## Escherichia coli yaiI (UPF0178 protein YaiI)

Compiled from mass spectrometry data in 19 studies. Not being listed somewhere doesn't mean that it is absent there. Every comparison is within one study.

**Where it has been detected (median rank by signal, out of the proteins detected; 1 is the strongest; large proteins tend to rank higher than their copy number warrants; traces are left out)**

biofilm; no. 1100 of 2400 (1 study)
cultured cells; no. 1200 of 2200 (13 studies, middle half 1000 to 1600)
cultured cells (Escherichia coli with Escherichia virus T7); no. 1500 of 2700 (1 study)

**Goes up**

periplasmic hGH production (DsbA signal peptide) vs empty vector, in Escherichia coli W3110 Δrha cells carrying a rhamnose-inducible expression vector, grown in LB: quantified only in DsbA-hGH (n=3)
hfq deletion vs wild type, in Escherichia coli K-12 MG1655 cells grown in Gutnick minimal medium and nitrogen-starved for 24 h: 1.8x (n=3)
nitroxoline-resistant mutant M10 vs wild type, in Escherichia coli ATCC 25922 grown to early stationary phase in Mueller-Hinton broth: 1.7x (n=4)
tusA deletion vs wild type, in Escherichia coli BW25113 cells grown anaerobically in LB with nitrate: quantified only in ΔtusA (n=3)